## NCU07069 – Pre-mRNA splicing factor in Neurospora crassa

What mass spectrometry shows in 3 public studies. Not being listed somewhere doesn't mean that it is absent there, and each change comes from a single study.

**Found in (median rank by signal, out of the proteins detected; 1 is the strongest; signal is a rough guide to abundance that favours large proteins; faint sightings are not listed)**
• mycelium	no. 900 of 3600 (1 study)
• conidia	no. 1000 of 3600 (1 study)
• cultured cells	no. 1100 of 3200 (2 studies, 1100 to 1200)